Effect of ADAR1 knockdown on proteins co-purifying with FLAG-tagged Dicer in human cultured cells

FLAG-tagged Dicer was captured from human cultured cells treated with either ADAR1 siRNA or a non-targeting control siRNA, and the co-purifying proteins were compared by mass spectrometry. Loss of the RNA editing enzyme ADAR1 lets unedited self double-stranded RNA accumulate, which activates RIG-I-like receptors and type I interferon signalling.

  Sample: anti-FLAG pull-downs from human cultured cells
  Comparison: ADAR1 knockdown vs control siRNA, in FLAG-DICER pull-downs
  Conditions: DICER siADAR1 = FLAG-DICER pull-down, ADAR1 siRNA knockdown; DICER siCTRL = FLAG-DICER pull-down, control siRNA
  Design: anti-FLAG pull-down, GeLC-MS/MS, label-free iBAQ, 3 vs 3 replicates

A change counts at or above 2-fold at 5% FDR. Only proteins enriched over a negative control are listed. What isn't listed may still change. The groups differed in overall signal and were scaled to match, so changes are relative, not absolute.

Of 356 proteins tested, 1 was higher and none lower in “DICER siADAR1” than in “DICER siCTRL”.

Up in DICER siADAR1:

| Gene | Factor | Same direction in | q |
| --- | --- | --- | --- |
| LGALS3BP | 9.9x | 3/3 | 0.05 |

Galectin-3-binding protein (LGALS3BP) is a secreted glycoprotein that type I interferon strongly induces. Its higher recovery after ADAR1 knockdown may therefore reflect a higher level in the cells rather than stronger binding to Dicer.